**PPOX1 – Protoporphyrinogen oxidase, chloroplastic, Oryza sativa**

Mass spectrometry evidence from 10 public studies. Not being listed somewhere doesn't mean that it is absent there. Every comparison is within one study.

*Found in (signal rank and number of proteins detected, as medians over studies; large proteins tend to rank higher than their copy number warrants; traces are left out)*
• leaf  no. 720 of 6800 (6 studies, 210 to 4400)
• leaf (Oryza sativa with Magnaporthe oryzae)  no. 420 of 2300 (1 study)
• shoot (Oryza sativa with Rhizoctonia solani)  no. 890 of 4300 (1 study)
• shoot  no. 950 of 4300 (1 study)
• cultured cells  no. 790 of 1900 (1 study)
• seedling  no. 1300 of 4200 (1 study)
• seed  no. 2500 of 6000 (1 study)

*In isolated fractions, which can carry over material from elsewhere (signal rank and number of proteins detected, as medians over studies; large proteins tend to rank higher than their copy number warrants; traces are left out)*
• chloroplasts, membranes  no. 130 of 440 (1 study)

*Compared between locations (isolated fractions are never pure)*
• Oryza sativa; seed vs leaf: 2.1× higher (n=3)